# pre-mRNA processing factor 4B (PRPF4B) in Sus scrofa

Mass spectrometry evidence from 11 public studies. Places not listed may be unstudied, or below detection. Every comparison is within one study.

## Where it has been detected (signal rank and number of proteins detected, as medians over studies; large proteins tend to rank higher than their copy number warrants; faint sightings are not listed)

• granulosa cells — #1100 of 3100 (1 study)
• endometrium — #1500 of 5100 (1 study)
• anterior pituitary cells — #1900 of 6400 (1 study)
• pancreatic ductal organoids — #2400 of 8300 (1 study)
• peripheral blood mononuclear cells — #1500 of 2800 (1 study)
• longissimus dorsi muscle — #2000 of 5100 (1 study)
• right ventricle — #2300 of 5000 (1 study)
• lung — #2600 of 6100 (1 study)
• left ventricle — #2400 of 5000 (1 study)
• right atrium — #2500 of 5200 (1 study)
• left atrium — #2600 of 5200 (1 study)
• pancreas — #3200 of 6900 (1 study)
• lung — #3100 of 4600 (1 study)
• liver — #3700 of 5600 (1 study)

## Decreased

• 6 months vs 0 months old, large-body Lijiang pigs — longissimus dorsi muscle of large-body Lijiang pigs — quantified only in large 0 mo (n=3)